# Drosophila melanogaster AP complex subunit sigma (AP-2sigma) [Q9VDC3]

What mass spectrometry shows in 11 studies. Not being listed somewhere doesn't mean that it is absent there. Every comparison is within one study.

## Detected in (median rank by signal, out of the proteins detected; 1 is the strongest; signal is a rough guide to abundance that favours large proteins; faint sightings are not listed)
- head | rank 850 of 5300 (3 studies, 440 to 1800)
- prepupa | rank 2400 of 6900 (1 study)
- S2R+ cells | rank 2400 of 4200 (1 study)

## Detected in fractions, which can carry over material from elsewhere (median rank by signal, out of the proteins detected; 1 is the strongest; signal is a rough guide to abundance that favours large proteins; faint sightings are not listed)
- L2-4 cells, chromatin | rank 770 of 3400 (1 study)

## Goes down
- P. entomophila infection (16 h) vs uninfected, in dissected guts of adult male Drosophila melanogaster: 2× (n=5)
- P. entomophila infection (16 h) vs uninfected, in dissected guts of adult female Drosophila melanogaster: 2.9× (n=5)
- salm knockdown vs wild type, in indirect flight muscles of adult Drosophila melanogaster: 1.8× (n=2)
- heterozygous dilp1 mutation vs mtDNA mutator alone, in whole third instar Drosophila melanogaster larvae: 1.8× (n=4)
- Fl(2)d knockdown vs lacZ control knockdown, in Drosophila S2R+ cells: 1.5× (n=4)

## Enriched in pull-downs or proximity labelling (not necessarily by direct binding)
- ORC2-GFP pull-down vs Oregon R control pull-down, in anti-GFP pull-downs from embryos of Drosophila melanogaster: quantified only in ORC2-GFP (n=3)
- anti-BRP immunoprecipitation vs IgG control, in immunoprecipitates from synaptosome preparations of adult Drosophila melanogaster heads: 6.7× (n=4)